## Sus scrofa Nuclear receptor coactivator 7 (NCOA7)

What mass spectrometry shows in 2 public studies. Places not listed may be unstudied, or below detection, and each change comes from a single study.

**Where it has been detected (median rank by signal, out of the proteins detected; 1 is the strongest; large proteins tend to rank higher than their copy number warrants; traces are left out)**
pituitary gland — #2300 of 6400 (1 study)
cerebral cortex — #2200 of 4600 (1 study)
caudate nucleus — #2400 of 5100 (1 study)